GWD3, Phosphoglucan, water dikinase, chloroplastic, Oryza sativa [Q2QTC2]

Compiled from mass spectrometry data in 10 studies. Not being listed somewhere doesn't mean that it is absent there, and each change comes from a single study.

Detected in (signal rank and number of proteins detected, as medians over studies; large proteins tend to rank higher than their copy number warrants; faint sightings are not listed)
anther | rank 150 of 1700 (1 study)
leaf | rank 1100 of 6800 (6 studies, 490 to 3200)
leaf (Oryza sativa with Magnaporthe oryzae) | rank 670 of 2300 (1 study)
cultured cells | rank 1300 of 1900 (1 study)
seedling | rank 1900 of 4200 (1 study)
shoot | rank 2300 of 4300 (1 study)
shoot (Oryza sativa with Rhizoctonia solani) | rank 2300 of 4300 (1 study)
seed | rank 2700 of 6000 (1 study)